== Rhpn1, Rhophilin, Rho GTPase binding protein 1 in Rattus norvegicus [A0A096MIZ0] ==

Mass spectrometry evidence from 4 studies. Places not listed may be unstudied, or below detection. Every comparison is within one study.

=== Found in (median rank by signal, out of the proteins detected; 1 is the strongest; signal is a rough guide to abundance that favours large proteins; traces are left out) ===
  glomerulus: #1400 of 6200 (1 study)
  kidney tubules: #2600 of 5900 (1 study)
  kidney: #3700 of 7300 (3 studies, 3400 to 3900)

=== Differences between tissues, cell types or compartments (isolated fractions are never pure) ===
  Rattus norvegicus; tubules vs glomeruli, after ex vivo perifusion: 3.3× lower (n=3)